== rplM (50S ribosomal protein L13) in Vibrio parahaemolyticus ==

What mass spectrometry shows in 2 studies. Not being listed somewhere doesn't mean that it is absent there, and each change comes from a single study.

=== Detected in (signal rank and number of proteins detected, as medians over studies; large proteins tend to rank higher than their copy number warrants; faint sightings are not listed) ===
* cultured cells  rank 37 of 2200 (1 study)
* biofilm  rank 38 of 1600 (1 study)

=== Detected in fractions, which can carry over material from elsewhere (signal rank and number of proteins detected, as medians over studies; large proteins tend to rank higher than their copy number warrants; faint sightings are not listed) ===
* cultured cells, culture medium  rank 280 of 1200 (1 study)